== CG18429 – GH19985p in Drosophila melanogaster [Q9W337] ==

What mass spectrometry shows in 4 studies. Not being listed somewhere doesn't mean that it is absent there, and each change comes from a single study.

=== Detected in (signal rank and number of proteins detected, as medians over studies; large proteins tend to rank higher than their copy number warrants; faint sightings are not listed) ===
- head: no. 1400 of 5800 (2 studies, 1300 to 1400)
- testis: no. 2700 of 5700 (1 study)

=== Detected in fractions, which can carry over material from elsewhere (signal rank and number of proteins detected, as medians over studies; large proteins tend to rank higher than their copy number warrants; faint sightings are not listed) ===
- brain, mitochondria: no. 520 of 2000 (1 study)